MLIP (Muscular LMNA interacting protein) in Sus scrofa

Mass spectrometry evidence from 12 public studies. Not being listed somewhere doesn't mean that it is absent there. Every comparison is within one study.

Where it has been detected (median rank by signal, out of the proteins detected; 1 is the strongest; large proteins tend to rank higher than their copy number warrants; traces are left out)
right ventricle | #340 of 5000 (1 study)
left ventricle | #370 of 5000 (1 study)
left atrium | #420 of 5200 (1 study)
right atrium | #450 of 5200 (1 study)
skeletal muscle | #220 of 780 (1 study)
heart left ventricle | #410 of 2400 (2 studies, 330 to 480)
heart | #310 of 1400 (1 study)
heart | #440 of 2400 (1 study)
longissimus dorsi muscle | #700 of 5100 (1 study)
fermented sausage (Sus scrofa with Lactococcus lactis) | #610 of 1900 (1 study)
skeletal muscle | #1000 of 3000 (1 study)
pancreas | #2300 of 6900 (1 study)

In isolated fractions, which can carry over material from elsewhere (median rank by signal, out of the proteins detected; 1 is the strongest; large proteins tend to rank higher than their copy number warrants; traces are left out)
heart, extracellular matrix | #150 of 530 (1 study)

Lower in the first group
storage at -2 C for 25 days vs fresh [exudate from pork longissimus lumborum muscle, peptides below 10 kDa]: 3.7-fold (n=3)